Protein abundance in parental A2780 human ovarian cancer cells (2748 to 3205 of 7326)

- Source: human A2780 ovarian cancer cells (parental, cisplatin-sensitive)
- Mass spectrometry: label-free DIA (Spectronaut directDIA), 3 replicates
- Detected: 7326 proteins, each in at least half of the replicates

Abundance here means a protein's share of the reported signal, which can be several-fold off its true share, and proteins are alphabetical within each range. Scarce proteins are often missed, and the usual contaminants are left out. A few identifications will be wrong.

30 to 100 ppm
- AACS
- AAR2
- AARS2
- AATF
- ACAD11
- ACY1
- ADD1
- ADPRS
- AGL
- AGTRAP
- AJUBA
- AKAP8
- AKAP8L
- ALG2
- ALKBH5
- ANAPC1
- ANAPC4
- ANAPC5
- ANAPC7
- ANKRD28
- AP1G2
- APIP
- APOBEC3B
- ARF5
- ARFGAP3
- ARFGEF1
- ARHGEF1
- ARHGEF2
- ARHGEF7
- ARID2
- ARIH1
- ARL6IP4
- ARL8A
- ARNT
- ASCC2
- ASH2L
- ASPSCR1
- ATAD3B
- ATG7
- ATP6V1C1
- ATXN7L3B
- AVL9
- BCKDHB
- BLTP3A
- BRD1
- BUD13
- C19orf53
- C1orf122
- C1orf167
- C8orf33
- C8orf82
- C9orf78
- CA14
- CAMK1
- CAMKK2
- CBX8
- CCDC117
- CCDC134
- CCDC43
- CCDC86
- CCT6B
- CD47
- CDC42BPB
- CDC42EP1
- CDKN2AIP
- CENPF
- CHCHD10
- CHD8
- CHEK2
- CHMP1B
- CHMP2B
- CIAO2A
- CIP2A
- CLASP1
- CLPB
- CNN1
- CNOT10
- CNP
- CNPY3
- COA6
- COG5
- COMMD10
- COMMD2
- COMMD4
- COMMD6
- COMMD9
- CPPED1
- CREB1
- CREBBP
- CRELD2
- CRTC1
- CSTF2T
- CTR9
- CTSC
- CWC27
- CYP1B1
- DAG1
- DAXX
- DBR1
- DCTN4
- DCXR
- DDR2
- DDX59
- DERA
- DHX38
- DLX1
- DNAAF10
- DNAJC2
- DNMT1
- DOCK1
- DPY30
- DUS3L
- ECD
- EFL1
- EHBP1
- EHD1
- EIF1AD
- EIF2B2
- EIPR1
- ELP2
- EMC2
- EPHA7
- EXOC1
- EXOC5
- EXTL1
- FABP3
- FADD
- FAF2
- FAHD2A
- FAM114A2
- FAM162A
- FAM98A
- FANCI
- FAR1
- FASTKD2
- FBXO7
- FECH
- FHL2
- FIS1
- FKBP15
- FLII
- FLOT1
- FNBP1
- FOXRED1
- GABARAPL1
- GABARAPL2
- GABPA
- GADD45GIP1
- GAK
- GATC
- GCAT
- GCFC2
- GGA1
- GIPC1
- GLDC
- GLG1
- GNA11
- GNPAT
- GNPDA2
- GSDME
- GSTZ1
- GTF2A1
- GTF3C1
- GTF3C5
- H1-2
- HAUS4
- HBS1L
- HCCS
- HECTD1
- HIGD1A
- HMGCL
- HOOK3
- HS1BP3
- HSPA13
- IER3IP1
- IFIT5
- IFT25
- IGFBP2
- ILVBL
- IMPDH1
- INTS13
- INTS4
- IPO8
- ISY1
- KDM3B
- KDM5C
- KGD4
- KIAA1143
- KIF2C
- KIFBP
- KMT2D
- KNL1
- KNTC1
- KRI1
- KRR1
- LAMTOR5
- LBR
- LENG8
- LGALS3BP
- LLGL1
- LRCH3
- LTN1
- LTV1
- LYAR
- LZTFL1
- MAP4K4
- MAVS
- MBD3
- MED16
- MED18
- MED30
- MED8
- METTL1
- MINPP1
- MLF2
- MMTAG2
- MOV10
- MPHOSPH6
- MPRIP
- MRM3
- MRPL10
- MRPL27
- MRPL28
- MRPL3
- MRPL34
- MRPL54
- MRPS12
- MRPS14
- MRPS21
- MRPS31
- MRRF
- MSTO1
- MTNAP1
- MTOR
- MVD
- MYEF2
- NABP2
- NACC1
- NAGLU
- NCSTN
- NDUFA7
- NDUFB3
- NDUFS4
- NECAP2
- NEK7
- NFS1
- NFYB
- NGDN
- NGLY1
- NHSL2
- NIPAL4
- NME3
- NMRAL1
- NNT
- NOB1
- NOP10
- NOP53
- NR2C2AP
- NR2F6
- NT5C
- NUDT16L1
- NUP210
- OARD1
- OPLAH
- ORC3
- ORC4
- ORC6
- OSBP
- OSBP2
- OSBPL11
- P3H3
- P3H4
- P4HA2
- PAK1IP1
- PARD6B
- PAXX
- PBX2
- PCCB
- PCF11
- PDCD11
- PDCL
- PDF
- PDPR
- PEF1
- PFKFB2
- PHLDB1
- PITRM1
- PKN1
- PKN2
- POGLUT1
- POLA1
- POLE3
- POLR1A
- POLR1B
- POLR1F
- POLR3D
- POLR3E
- PPIP5K2
- PPP1R10
- PPP1R2
- PPP2R5A
- PPP2R5C
- PRP4K
- PSMB10
- PTP4A2
- PTPN12
- PURA
- PXN
- PYGM
- QPRT
- RAB34
- RABEPK
- RABGGTB
- RAMAC
- RBM45
- RBM5
- RBMXL1
- RDH13
- REL
- RING1
- RIOK1
- RMI2
- RNF25
- RPL22L1
- RPL7L1
- RPP14
- RPP25
- RRAGC
- RRAS
- RSF1
- S100A4
- SAMD1
- SAR1B
- SCAF11
- SCARB1
- SCML2
- SCO1
- SCRN2
- SCYL2
- SEC22B
- SEPTIN6
- SETD3
- SH3BP1
- SH3GLB1
- SH3GLB2
- SHOX2
- SIPA1
- SIX4
- SKIC2
- SKIC3
- SLBP
- SLC25A24
- SLC30A7
- SLC35B2
- SLC7A1
- SMAD2
- SMAD4
- SMAP1
- SMARCAL1
- SMARCB1
- SMARCC2
- SMARCE1
- SNAP23
- SNRNP27
- SNUPN
- SPIN1
- SSR1
- STAM2
- STAMBP
- STAT2
- STAT5B
- STRIP1
- STT3B
- SUGP1
- SUOX
- SURF6
- SWAP70
- TAB1
- TACC3
- TACO1
- TAF10
- TAF7
- TAF9
- TAGLN2
- TAMM41
- TAPBP
- TBC1D23
- TBCEL
- TCAF1
- TDP2
- TES
- TFIP11
- TGFB1
- THBS3
- THY1
- TIMM9
- TKFC
- TLE3
- TM9SF1
- TMED2
- TMEM165
- TMEM167A
- TMX1
- TOE1
- TOLLIP
- TOM1
- TOP2B
- TPM2
- TRAPPC1
- TRIM21
- TRIM33
- TRMU
- TRRAP
- TRUB1
- TSC22D1
- TTC9C
- TWSG1
- TXNL4A
- TXNRD2
- UBA5
- UBE2A
- UBE2O
- UBE2S
- USP15
- USP28
- UTP14A
- UXT
- VAC14
- VAMP2
- VAPA
- VMA21
- VPS16
- VPS18
- VPS28
- VPS33A
- VPS45
- WASH3P/WASH2P
- WDR48
- WFDC3
- WIPF2
- WTAP
- XAB2
- XRCC4
- XYLB
- YBEY
- YKT6
- YOD1
- ZC3H4
- ZFAND1
- ZFAND6
- ZMYND8
- ZNF143
- ZNF217
- ZNF598
- ZNF687
- ZNF706
- ZNHIT2
- ZWILCH